BT_2233 DUF4834 family protein in Bacteroides thetaiotaomicron

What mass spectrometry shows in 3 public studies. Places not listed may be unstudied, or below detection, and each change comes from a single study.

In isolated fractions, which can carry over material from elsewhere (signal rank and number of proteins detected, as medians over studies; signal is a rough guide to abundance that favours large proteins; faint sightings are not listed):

cultured cells, membranes  no. 660 of 3200 (1 study)

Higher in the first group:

whole cells of Bacteroides thetaiotaomicron VPI-5482; BT1221 (G6PDH) deletion vs wild type: quantified only in ΔG6PDH (n=6)
whole cells of Bacteroides thetaiotaomicron VPI-5482; rokA (glucokinase) deletion vs wild type: quantified only in Δglk (n=5)
whole cells of Bacteroides thetaiotaomicron VPI-5482; rokA deletion in ppGpp0 background vs ppGpp0 alone: quantified only in Δglk ppGpp0 (n=6)

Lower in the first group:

Bacteroides thetaiotaomicron VPI-5482 cultures in minimal medium; egg-white protein vs glucose as sole carbon source: 3.6x (n=3)
Bacteroides thetaiotaomicron VPI-5482 cultures in minimal medium; mucin vs glucose as sole carbon source: 3.8x (n=3)
Bacteroides thetaiotaomicron VPI-5482 cultures in minimal medium; soy protein vs glucose as sole carbon source: 6.7x (n=3)
whole cells of Bacteroides thetaiotaomicron VPI-5482; ppGpp0 in rokA deletion vs rokA deletion alone: 1.6x (n=5)